# Sus scrofa TMEM223, Transmembrane protein 223 [ENSSSCP00000032774.1]

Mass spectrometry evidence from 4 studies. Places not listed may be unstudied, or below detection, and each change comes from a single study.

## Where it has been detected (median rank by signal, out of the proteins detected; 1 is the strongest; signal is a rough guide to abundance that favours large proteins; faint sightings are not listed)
- anterior pituitary cells | no. 3400 of 6400 (1 study)
- longissimus dorsi muscle | no. 3300 of 5100 (1 study)
- pancreatic ductal organoids | no. 4700 of 8300 (1 study)
- pituitary gland | no. 4500 of 6400 (1 study)